== Chlorocebus sabaeus POLD1 (DNA polymerase) ==

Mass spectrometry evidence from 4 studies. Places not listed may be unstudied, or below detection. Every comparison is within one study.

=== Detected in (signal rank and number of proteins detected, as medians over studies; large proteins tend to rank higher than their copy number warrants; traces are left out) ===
- Vero E6 cells	#1000 of 5100 (2 studies, 1000 to 1100)
- COS-7 cells	#1800 of 7900 (1 study)
- Vero E6 cells (Chlorocebus sabaeus with Severe acute respiratory syndrome coronavirus 2)	#1400 of 4400 (3 studies, 1200 to 1500)